## EARS2 Uncharacterized protein, Danio rerio [ENSDARP00000063823]

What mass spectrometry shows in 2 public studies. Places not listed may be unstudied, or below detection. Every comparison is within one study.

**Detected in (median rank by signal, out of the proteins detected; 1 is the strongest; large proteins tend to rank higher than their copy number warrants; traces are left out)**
• ventricle; no. 2000 of 5000 (1 study)
• larval trunk; no. 2900 of 6800 (1 study)
• atrium; no. 2700 of 5300 (1 study)